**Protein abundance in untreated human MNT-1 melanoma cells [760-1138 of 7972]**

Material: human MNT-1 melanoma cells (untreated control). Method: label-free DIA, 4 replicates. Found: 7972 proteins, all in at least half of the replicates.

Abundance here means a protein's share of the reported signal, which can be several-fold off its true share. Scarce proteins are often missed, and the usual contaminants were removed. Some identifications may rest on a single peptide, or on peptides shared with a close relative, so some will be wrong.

ACAT1 (Acetyl-CoA acetyltransferase, mitochondrial)	210 ppm
TMED10 (Transmembrane emp24 domain-containing protein 10)	210 ppm
RTCB (RNA-splicing ligase RtcB homolog)	210 ppm
RPL23A (Large ribosomal subunit protein uL23)	210 ppm
AP2S1 (AP-2 complex subunit sigma)	210 ppm
RRBP1 (Ribosome-binding protein 1)	210 ppm
CHCHD2 (Coiled-coil-helix-coiled-coil-helix domain-containing protein 2)	210 ppm
KARS1 (Lysine--tRNA ligase)	210 ppm
MAGOH/MAGOHB (Protein mago nashi homolog)	210 ppm
GLUD1 (Glutamate dehydrogenase 1, mitochondrial)	210 ppm
ARHGAP1 (Rho GTPase-activating protein 1)	210 ppm
ATP6V1G1 (V-type proton ATPase subunit G 1)	210 ppm
CAPRIN1 (Caprin-1)	210 ppm
CEP290 (Centrosomal protein of 290 kDa)	210 ppm
DDX6 (Probable ATP-dependent RNA helicase DDX6)	210 ppm
COTL1 (Coactosin-like protein)	210 ppm
GSTM2 (Glutathione S-transferase Mu 2)	210 ppm
SBDS (Ribosome maturation protein SBDS)	210 ppm
UBE2K (Ubiquitin-conjugating enzyme E2 K)	210 ppm
SCAMP3 (Secretory carrier-associated membrane protein 3)	210 ppm
YARS1 (Tyrosine--tRNA ligase, cytoplasmic)	210 ppm
DDX1 (ATP-dependent RNA helicase DDX1)	210 ppm
PRPF19 (Pre-mRNA-processing factor 19)	210 ppm
SAFB (Scaffold attachment factor B1)	210 ppm
METAP2 (Methionine aminopeptidase 2)	210 ppm
SF3B2 (Splicing factor 3B subunit 2)	210 ppm
U2AF1 (Splicing factor U2AF 35 kDa subunit)	210 ppm
BCL2L13 (Bcl-2-like protein 13)	210 ppm
ECHS1 (Enoyl-CoA hydratase, mitochondrial)	210 ppm
HADH (Hydroxyacyl-coenzyme A dehydrogenase, mitochondrial)	200 ppm
PSMB5 (Proteasome subunit beta type-5)	200 ppm
ADRM1 (Proteasomal ubiquitin receptor ADRM1)	200 ppm
TUBB4A (Tubulin beta-4A chain)	200 ppm
RBM14 (RNA-binding protein 14)	200 ppm
RPL32 (Large ribosomal subunit protein eL32)	200 ppm
SH3GL1 (Endophilin-A2)	200 ppm
TMED9 (Transmembrane emp24 domain-containing protein 9)	200 ppm
ABHD10 (Palmitoyl-protein thioesterase ABHD10, mitochondrial)	200 ppm
EIF3K (Eukaryotic translation initiation factor 3 subunit K)	200 ppm
PURA (Transcriptional activator protein Pur-alpha)	200 ppm
NSFL1C (NSFL1 cofactor p47)	200 ppm
NEDD8 (Ubiquitin-like protein NEDD8)	200 ppm
NDUFAB1 (Acyl carrier protein, mitochondrial)	200 ppm
ATP6V1E1 (V-type proton ATPase subunit E 1)	200 ppm
BAZ1B (Tyrosine-protein kinase BAZ1B)	200 ppm
TIMM13 (Mitochondrial import inner membrane translocase subunit Tim13)	200 ppm
LAP3 (Cytosol aminopeptidase)	200 ppm
BLVRA (Biliverdin reductase A)	200 ppm
NUP93 (Nuclear pore complex protein Nup93)	200 ppm
SEC13 (Protein SEC13 homolog)	200 ppm
SARNP (SAP domain-containing ribonucleoprotein)	200 ppm
SOD2 (Superoxide dismutase [Mn], mitochondrial)	200 ppm
PDCD10 (Programmed cell death protein 10)	200 ppm
GTF2I (General transcription factor II-I)	200 ppm
NAA50 (N-alpha-acetyltransferase 50)	200 ppm
PAK2 (Serine/threonine-protein kinase PAK 2)	200 ppm
PTBP2 (Polypyrimidine tract-binding protein 2)	200 ppm
NARS2 (Asparaginyl-tRNA synthetase)	200 ppm
VPS4A (Vacuolar protein sorting-associated protein 4A)	200 ppm
PSMB7 (Proteasome subunit beta type-7)	200 ppm
EIF3E (Eukaryotic translation initiation factor 3 subunit E)	200 ppm
PDAP1 (28 kDa heat- and acid-stable phosphoprotein)	200 ppm
CSNK2B (Casein kinase II subunit beta)	200 ppm
EIF4A2 (Eukaryotic initiation factor 4A-II)	200 ppm
KPNA4 (Importin subunit alpha-3)	200 ppm
NUTF2 (Nuclear transport factor 2)	200 ppm
SF3B3 (Splicing factor 3B subunit 3)	200 ppm
HSD17B4 (Peroxisomal multifunctional enzyme type 2)	190 ppm
CKB (Creatine kinase B-type)	190 ppm
APMAP (Adipocyte plasma membrane-associated protein)	190 ppm
POTEI (POTE ankyrin domain family member I)	190 ppm
TUBA8 (Tubulin alpha-8 chain)	190 ppm
NUDT21 (Cleavage and polyadenylation specificity factor subunit 5)	190 ppm
RHEB (GTP-binding protein Rheb)	190 ppm
EFTUD2 (116 kDa U5 small nuclear ribonucleoprotein component)	190 ppm
PSME1 (Proteasome activator complex subunit 1)	190 ppm
HNRNPUL2 (Heterogeneous nuclear ribonucleoprotein U-like protein 2)	190 ppm
HDGF (Hepatoma-derived growth factor)	190 ppm
EIF3L (Eukaryotic translation initiation factor 3 subunit L)	190 ppm
PSMB3 (Proteasome subunit beta type-3)	190 ppm
LSM2 (U6 snRNA-associated Sm-like protein LSm2)	190 ppm
ACOT13 (Acyl-coenzyme A thioesterase 13)	190 ppm
QDPR (Dihydropteridine reductase)	190 ppm
LXN (Latexin)	190 ppm
NIT1 (Deaminated glutathione amidase)	190 ppm
MID1 (E3 ubiquitin-protein ligase Midline-1)	190 ppm
HNRNPH3 (Heterogeneous nuclear ribonucleoprotein H3)	190 ppm
UAP1L1 (UDP-N-acetylhexosamine pyrophosphorylase-like protein 1)	190 ppm
STAU1 (Double-stranded RNA-binding protein Staufen homolog 1)	190 ppm
SPAG9 (C-Jun-amino-terminal kinase-interacting protein 4)	190 ppm
UGP2 (UTP--glucose-1-phosphate uridylyltransferase)	190 ppm
LRPAP1 (Alpha-2-macroglobulin receptor-associated protein)	190 ppm
MTCH2 (Mitochondrial carrier homolog 2)	190 ppm
NAGK (N-acetyl-D-glucosamine kinase)	190 ppm
STRBP (Spermatid perinuclear RNA-binding protein)	190 ppm
CDK5 (Cyclin-dependent kinase 5)	190 ppm
NDRG3 (Protein NDRG3)	190 ppm
DEK (Protein DEK)	190 ppm
PGD (6-phosphogluconate dehydrogenase, decarboxylating)	190 ppm
HSPA14 (Heat shock 70 kDa protein 14)	190 ppm
MAT2B (Methionine adenosyltransferase 2 subunit beta)	190 ppm
AP1G1 (AP-1 complex subunit gamma-1)	190 ppm
TSPO (Translocator protein)	190 ppm
UQCRH (Cytochrome b-c1 complex subunit 6, mitochondrial)	190 ppm
NOP56 (Nucleolar protein 56)	190 ppm
RPE (Ribulose-phosphate 3-epimerase)	190 ppm
PGLS (6-phosphogluconolactonase)	190 ppm
LMAN1 (Protein ERGIC-53)	190 ppm
SEC24C (Protein transport protein Sec24C)	190 ppm
ENSA (Alpha-endosulfine)	190 ppm
HACD3 (Very-long-chain (3R)-3-hydroxyacyl-CoA dehydratase 3)	190 ppm
PAFAH1B2 (Platelet-activating factor acetylhydrolase IB subunit alpha2)	190 ppm
SERPINH1 (Serpin H1)	190 ppm
SAE1 (SUMO-activating enzyme subunit 1)	190 ppm
CYB5B (Cytochrome b5 type B)	190 ppm
BLMH (Bleomycin hydrolase)	190 ppm
SURF4 (Surfeit locus protein 4)	190 ppm
TRA2B (Transformer-2 protein homolog beta)	190 ppm
BUB3 (Mitotic checkpoint protein BUB3)	190 ppm
ARF5 (ADP-ribosylation factor 5)	190 ppm
PSMD1 (26S proteasome non-ATPase regulatory subunit 1)	180 ppm
LARS1 (Leucine--tRNA ligase, cytoplasmic)	180 ppm
TMEM43 (Transmembrane protein 43)	180 ppm
DDX21 (Nucleolar RNA helicase 2)	180 ppm
PAICS (Bifunctional phosphoribosylaminoimidazole carboxylase/phosphoribosylaminoimidazole succinocarboxamide synthetase)	180 ppm
AFDN (Afadin)	180 ppm
PSME2 (Proteasome activator complex subunit 2)	180 ppm
UFD1 (Ubiquitin recognition factor in ER-associated degradation protein 1)	180 ppm
ITGA9 (Integrin alpha-9)	180 ppm
EMD (Emerin)	180 ppm
SUCLG1 (Succinate--CoA ligase [ADP/GDP-forming] subunit alpha, mitochondrial)	180 ppm
NAA10 (N-alpha-acetyltransferase 10)	180 ppm
LONP1 (Lon protease homolog, mitochondrial)	180 ppm
HAT1 (Histone acetyltransferase type B catalytic subunit)	180 ppm
MRPS7 (Small ribosomal subunit protein uS7m)	180 ppm
XRN2 (5'-3' exoribonuclease 2)	180 ppm
SFXN1 (Sideroflexin-1)	180 ppm
HSP90AB4P (Putative heat shock protein HSP 90-beta 4)	180 ppm
MAVS (Mitochondrial antiviral-signaling protein)	180 ppm
FARSA (Phenylalanine--tRNA ligase alpha subunit)	180 ppm
TIAL1 (Nucleolysin TIAR)	180 ppm
ARPC1A (Actin-related protein 2/3 complex subunit 1A)	180 ppm
ABHD14B (Putative protein-lysine deacylase ABHD14B)	180 ppm
NAT10 (RNA cytidine acetyltransferase)	180 ppm
CRKL (Crk-like protein)	180 ppm
DNAJC9 (DnaJ homolog subfamily C member 9)	180 ppm
G6PD (Glucose-6-phosphate 1-dehydrogenase)	180 ppm
SEC23B (Protein transport protein Sec23B)	180 ppm
PRMT5 (Protein arginine N-methyltransferase 5)	180 ppm
CD44 (CD44 antigen)	180 ppm
PQBP1 (Polyglutamine-binding protein 1)	180 ppm
PSMG1 (Proteasome assembly chaperone 1)	180 ppm
PDXDC1 (Pyridoxal-dependent decarboxylase domain-containing protein 1)	180 ppm
MT-ATP6 (ATP synthase F(0) complex subunit a)	180 ppm
ETFB (Electron transfer flavoprotein subunit beta)	180 ppm
SNX2 (Sorting nexin-2)	180 ppm
RARS1 (Arginine--tRNA ligase, cytoplasmic)	180 ppm
NPC1 (NPC intracellular cholesterol transporter 1)	180 ppm
VBP1 (Prefoldin subunit 3)	180 ppm
KPNA6 (Importin subunit alpha-7)	180 ppm
SKIC2 (Superkiller complex protein 2)	180 ppm
IPO5 (Importin-5)	180 ppm
EZR (Ezrin)	180 ppm
METTL9 (Protein-L-histidine N-pros-methyltransferase)	180 ppm
TWF1 (Twinfilin-1)	180 ppm
SLC25A10 (Mitochondrial dicarboxylate carrier)	180 ppm
TOMM40 (Mitochondrial import receptor subunit TOM40 homolog)	180 ppm
SWAP70 (Switch-associated protein 70)	180 ppm
TOP2B (DNA topoisomerase 2-beta)	180 ppm
B2M (Beta-2-microglobulin)	180 ppm
EIF5B (Eukaryotic translation initiation factor 5B)	180 ppm
SYAP1 (Synapse-associated protein 1)	180 ppm
RAB5B (Ras-related protein Rab-5B)	180 ppm
NDUFV2 (NADH dehydrogenase [ubiquinone] flavoprotein 2, mitochondrial)	170 ppm
EWSR1 (RNA-binding protein EWS)	170 ppm
RBMX (RNA-binding motif protein, X chromosome)	170 ppm
TRIM25 (E3 ubiquitin/ISG15 ligase TRIM25)	170 ppm
CRK (Adapter molecule crk)	170 ppm
PFDN6 (Prefoldin subunit 6)	170 ppm
HIBCH (3-hydroxyisobutyryl-CoA hydrolase, mitochondrial)	170 ppm
SNX5 (Sorting nexin-5)	170 ppm
TPP1 (Tripeptidyl-peptidase 1)	170 ppm
ARCN1 (Coatomer subunit delta)	170 ppm
SEC11A (Signal peptidase complex catalytic subunit SEC11A)	170 ppm
GSS (Glutathione synthetase)	170 ppm
PCMT1 (Protein-L-isoaspartate(D-aspartate) O-methyltransferase)	170 ppm
API5 (Apoptosis inhibitor 5)	170 ppm
HMOX1 (Heme oxygenase 1)	170 ppm
PDCD5 (Programmed cell death protein 5)	170 ppm
RAB13 (Ras-related protein Rab-13)	170 ppm
HSDL1 (Inactive hydroxysteroid dehydrogenase-like protein 1)	170 ppm
SCD (Stearoyl-CoA desaturase)	170 ppm
BDH1 (D-beta-hydroxybutyrate dehydrogenase, mitochondrial)	170 ppm
PGP (Glycerol-3-phosphate phosphatase)	170 ppm
UQCRB (Cytochrome b-c1 complex subunit 7)	170 ppm
DPY30 (Protein dpy-30 homolog)	170 ppm
NNT (NAD(P) transhydrogenase, mitochondrial)	170 ppm
OXSR1 (Serine/threonine-protein kinase OSR1)	170 ppm
POR (NADPH--cytochrome P450 reductase)	170 ppm
PGRMC2 (Membrane-associated progesterone receptor component 2)	170 ppm
DYNC1LI1 (Cytoplasmic dynein 1 light intermediate chain 1)	170 ppm
AKR7A2 (Aflatoxin B1 aldehyde reductase member 2)	170 ppm
TOM1 (Target of Myb1 membrane trafficking protein)	170 ppm
CTPS1 (CTP synthase 1)	170 ppm
GLS (Glutaminase kidney isoform, mitochondrial)	170 ppm
PSMA2 (Proteasome subunit alpha type-2)	170 ppm
TXNDC17 (Thioredoxin domain-containing protein 17)	170 ppm
LETM1 (Mitochondrial proton/calcium exchanger protein)	170 ppm
PGM1 (Phosphoglucomutase-1)	170 ppm
FUBP1 (Far upstream element-binding protein 1)	170 ppm
PAIP1 (Polyadenylate-binding protein-interacting protein 1)	170 ppm
RTRAF (RNA transcription, translation and transport factor protein)	170 ppm
SDHB (Succinate dehydrogenase [ubiquinone] iron-sulfur subunit, mitochondrial)	170 ppm
PCNP (PEST proteolytic signal-containing nuclear protein)	170 ppm
ATAD3A (ATPase family AAA domain-containing protein 3A)	170 ppm
MGST2 (Microsomal glutathione S-transferase 2)	170 ppm
NMT1 (Glycylpeptide N-tetradecanoyltransferase 1)	170 ppm
EIF3D (Eukaryotic translation initiation factor 3 subunit D)	160 ppm
RNPS1 (RNA-binding protein with serine-rich domain 1)	160 ppm
DDX27 (Probable ATP-dependent RNA helicase DDX27)	160 ppm
SEPTIN2 (Septin-2)	160 ppm
SNCA (Alpha-synuclein)	160 ppm
CLCN7 (H(+)/Cl(-) exchange transporter 7)	160 ppm
GNPDA1 (Glucosamine-6-phosphate deaminase 1)	160 ppm
ELOC (Elongin-C)	160 ppm
SLC25A1 (Tricarboxylate transport protein, mitochondrial)	160 ppm
PFN2 (Profilin-2)	160 ppm
COPZ1 (Coatomer subunit zeta-1)	160 ppm
NSUN2 (RNA cytosine C(5)-methyltransferase NSUN2)	160 ppm
SRRM2 (Serine/arginine repetitive matrix protein 2)	160 ppm
RPS26 (Small ribosomal subunit protein eS26)	160 ppm
HNRNPA0 (Heterogeneous nuclear ribonucleoprotein A0)	160 ppm
TRAPPC3 (Trafficking protein particle complex subunit 3)	160 ppm
SLC35A4 (SLC35A4 upstream open reading frame protein)	160 ppm
COPB2 (Coatomer subunit beta')	160 ppm
OSTF1 (Osteoclast-stimulating factor 1)	160 ppm
IDH3B (Isocitrate dehydrogenase [NAD] subunit beta, mitochondrial)	160 ppm
CKS2 (Cyclin-dependent kinases regulatory subunit 2)	160 ppm
UBA2 (SUMO-activating enzyme subunit 2)	160 ppm
AKR1E2 (1,5-anhydro-D-fructose reductase)	160 ppm
TOMM22 (Mitochondrial import receptor subunit TOM22 homolog)	160 ppm
VARS1 (Valine--tRNA ligase)	160 ppm
APEH (Acylamino-acid-releasing enzyme)	160 ppm
PSMD5 (26S proteasome non-ATPase regulatory subunit 5)	160 ppm
EIF5 (Eukaryotic translation initiation factor 5)	160 ppm
RHOG (Rho-related GTP-binding protein RhoG)	160 ppm
CYP51A1 (Lanosterol 14-alpha demethylase)	160 ppm
ADSS2 (Adenylosuccinate synthetase isozyme 2)	160 ppm
EIF3H (Eukaryotic translation initiation factor 3 subunit H)	160 ppm
CELF2 (CUGBP Elav-like family member 2)	160 ppm
PRKD3 (Serine/threonine-protein kinase D3)	160 ppm
RCN2 (Reticulocalbin-2)	160 ppm
SEC23IP (SEC23-interacting protein)	160 ppm
STAT1 (Signal transducer and activator of transcription 1-alpha/beta)	160 ppm
CTBP1 (C-terminal-binding protein 1)	160 ppm
ABCF2 (ATP-binding cassette sub-family F member 2)	160 ppm
MYO1D (Unconventional myosin-Id)	160 ppm
HPCAL1 (Hippocalcin-like protein 1)	160 ppm
RO60 (RNA-binding protein RO60)	160 ppm
AP2A1 (AP-2 complex subunit alpha-1)	160 ppm
ERH (Enhancer of rudimentary homolog)	150 ppm
MICAL1 ([F-actin]-monooxygenase MICAL1)	150 ppm
AP1M1 (AP-1 complex subunit mu-1)	150 ppm
HCCS (Holocytochrome c-type synthase)	150 ppm
TM9SF4 (Transmembrane 9 superfamily member 4)	150 ppm
CIAPIN1 (Anamorsin)	150 ppm
GNAO1 (Guanine nucleotide-binding protein G(o) subunit alpha)	150 ppm
AMDHD2 (N-acetylglucosamine-6-phosphate deacetylase)	150 ppm
APOO (MICOS complex subunit MIC26)	150 ppm
TSFM (Elongation factor Ts, mitochondrial)	150 ppm
S100A13 (Protein S100-A13)	150 ppm
SNRPA1 (U2 small nuclear ribonucleoprotein A')	150 ppm
CSNK2A1 (Casein kinase II subunit alpha)	150 ppm
LSM3 (U6 snRNA-associated Sm-like protein LSm3)	150 ppm
RHOT2 (Mitochondrial Rho GTPase 2)	150 ppm
RBBP4 (Histone-binding protein RBBP4)	150 ppm
ZYX (Zyxin)	150 ppm
NDUFA2 (NADH dehydrogenase [ubiquinone] 1 alpha subcomplex subunit 2)	150 ppm
TAPBP (Tapasin)	150 ppm
GARS1 (Glycine--tRNA ligase)	150 ppm
NDUFA8 (NADH dehydrogenase [ubiquinone] 1 alpha subcomplex subunit 8)	150 ppm
IARS1 (Isoleucine--tRNA ligase, cytoplasmic)	150 ppm
PIP4K2A (Phosphatidylinositol 5-phosphate 4-kinase type-2 alpha)	150 ppm
CYRIB (CYFIP-related Rac1 interactor B)	150 ppm
SRSF11 (Serine/arginine-rich splicing factor 11)	150 ppm
DHFR (Dihydrofolate reductase)	150 ppm
GRN (Progranulin)	150 ppm
TRMT10C (tRNA methyltransferase 10 homolog C)	150 ppm
CZIB (CXXC motif containing zinc binding protein)	150 ppm
USP14 (Ubiquitin carboxyl-terminal hydrolase 14)	150 ppm
SNX27 (Sorting nexin-27)	150 ppm
RALB (Ras-related protein Ral-B)	150 ppm
CHORDC1 (Cysteine and histidine-rich domain-containing protein 1)	150 ppm
PKN2 (Serine/threonine-protein kinase N2)	150 ppm
PRKAR1A (cAMP-dependent protein kinase type I-alpha regulatory subunit)	150 ppm
SF3A3 (Splicing factor 3A subunit 3)	150 ppm
MANF (Mesencephalic astrocyte-derived neurotrophic factor)	150 ppm
ABCF1 (ATP-binding cassette sub-family F member 1)	150 ppm
SSRP1 (FACT complex subunit SSRP1)	150 ppm
LRRC47 (Leucine-rich repeat-containing protein 47)	150 ppm
PIP4K2C (Phosphatidylinositol 5-phosphate 4-kinase type-2 gamma)	150 ppm
WBP11 (WW domain-binding protein 11)	150 ppm
GATD1 (Glutamine amidotransferase-like class 1 domain-containing protein 1)	150 ppm
TTYH3 (Protein tweety homolog 3)	150 ppm
STK24 (Serine/threonine-protein kinase 24)	150 ppm
NIPSNAP2 (Protein NipSnap homolog 2)	150 ppm
UBAP2L (Ubiquitin-associated protein 2-like)	150 ppm
THRAP3 (Thyroid hormone receptor-associated protein 3)	150 ppm
LIN7C (Protein lin-7 homolog C)	150 ppm
SOAT1 (Sterol O-acyltransferase 1)	150 ppm
TOMM20 (Mitochondrial import receptor subunit TOM20 homolog)	150 ppm
ABCE1 (ATP-binding cassette sub-family E member 1)	150 ppm
VAPB (Vesicle-associated membrane protein-associated protein B/C)	150 ppm
GBA1 (Lysosomal acid glucosylceramidase)	150 ppm
RAD23A (UV excision repair protein RAD23 homolog A)	150 ppm
ALDH2 (Aldehyde dehydrogenase, mitochondrial)	150 ppm
CPSF6 (Cleavage and polyadenylation specificity factor subunit 6)	150 ppm
COPG1 (Coatomer subunit gamma-1)	150 ppm
CFL2 (Cofilin-2)	150 ppm
ATP5MJ (ATP synthase F(0) complex subunit j, mitochondrial)	150 ppm
RANGAP1 (Ran GTPase-activating protein 1)	150 ppm
TMCO1 (Calcium load-activated calcium channel)	150 ppm
ECH1 (Delta(3,5)-Delta(2,4)-dienoyl-CoA isomerase, mitochondrial)	150 ppm
NDUFS1 (NADH-ubiquinone oxidoreductase 75 kDa subunit, mitochondrial)	150 ppm
DECR1 (2,4-dienoyl-CoA reductase [(3E)-enoyl-CoA-producing], mitochondrial)	150 ppm
PPME1 (Protein phosphatase methylesterase 1)	150 ppm
ATP6V1F (V-type proton ATPase subunit F)	140 ppm
CBX4 (E3 SUMO-protein ligase CBX4)	140 ppm
PCYOX1 (Prenylcysteine oxidase 1)	140 ppm
RAB18 (Ras-related protein Rab-18)	140 ppm
PMM2 (Phosphomannomutase 2)	140 ppm
SF3A1 (Splicing factor 3A subunit 1)	140 ppm
PPID (Peptidyl-prolyl cis-trans isomerase D)	140 ppm
DNM3 (Dynamin-3)	140 ppm
NDUFA3 (NADH dehydrogenase [ubiquinone] 1 alpha subcomplex subunit 3)	140 ppm
TBCB (Tubulin-folding cofactor B)	140 ppm
XPNPEP1 (Xaa-Pro aminopeptidase 1)	140 ppm
DYNC1I2 (Cytoplasmic dynein 1 intermediate chain 2)	140 ppm
CORO1B (Coronin-1B)	140 ppm
MAD2L1 (Mitotic spindle assembly checkpoint protein MAD2A)	140 ppm
NUMA1 (Nuclear mitotic apparatus protein 1)	140 ppm
SEC61A1 (Protein transport protein Sec61 subunit alpha isoform 1)	140 ppm
ALDH1B1 (Aldehyde dehydrogenase X, mitochondrial)	140 ppm
GHITM (Growth hormone-inducible transmembrane protein)	140 ppm
INPP5F (Phosphatidylinositide phosphatase SAC2)	140 ppm
PPP3CB (Serine/threonine-protein phosphatase 2B catalytic subunit beta isoform)	140 ppm
CRTAP (Cartilage-associated protein)	140 ppm
EIF4EBP1 (Eukaryotic translation initiation factor 4E-binding protein 1)	140 ppm
CHMP5 (Charged multivesicular body protein 5)	140 ppm
ATG3 (Ubiquitin-like-conjugating enzyme ATG3)	140 ppm
SPCS3 (Signal peptidase complex subunit 3)	140 ppm
GNAI3 (Guanine nucleotide-binding protein G(i) subunit alpha-3)	140 ppm
NDUFS2 (NADH dehydrogenase [ubiquinone] iron-sulfur protein 2, mitochondrial)	140 ppm
ATP6V0A1 (V-type proton ATPase 116 kDa subunit a 1)	140 ppm
MAPK14 (Mitogen-activated protein kinase 14)	140 ppm
PUF60 (Poly(U)-binding-splicing factor PUF60)	140 ppm
MAP1LC3B2/MAP1LC3B (Microtubule-associated protein 1 light chain 3 beta 2)	140 ppm
AFG3L2 (Mitochondrial inner membrane m-AAA protease component AFG3L2)	140 ppm
AP2M1 (AP-2 complex subunit mu)	140 ppm
BCLAF1 (Bcl-2-associated transcription factor 1)	140 ppm
PSMD10 (26S proteasome non-ATPase regulatory subunit 10)	140 ppm
SRM (Spermidine synthase)	140 ppm
JPT2 (Jupiter microtubule associated homolog 2)	140 ppm
DUSP23 (Dual specificity protein phosphatase 23)	140 ppm
NSF (Vesicle-fusing ATPase)	140 ppm
SDHA (Succinate dehydrogenase [ubiquinone] flavoprotein subunit, mitochondrial)	140 ppm
MARCKSL1 (MARCKS-related protein)	140 ppm
MYO1C (Unconventional myosin-Ic)	140 ppm
ERO1A (ERO1-like protein alpha)	140 ppm
NAA15 (N-alpha-acetyltransferase 15, NatA auxiliary subunit)	140 ppm
ACADSB (Short/branched chain specific acyl-CoA dehydrogenase, mitochondrial)	140 ppm
TIMM50 (Mitochondrial import inner membrane translocase subunit TIM50)	140 ppm
VMA21 (Vacuolar ATPase assembly integral membrane protein VMA21)	140 ppm
LSM4 (U6 snRNA-associated Sm-like protein LSm4)	140 ppm
GNS (N-acetylglucosamine-6-sulfatase)	140 ppm
SNRNP200 (U5 small nuclear ribonucleoprotein 200 kDa helicase)	140 ppm
ZNF207 (BUB3-interacting and GLEBS motif-containing protein ZNF207)	140 ppm
SEPTIN7 (Septin-7)	140 ppm
PFKL (ATP-dependent 6-phosphofructokinase, liver type)	140 ppm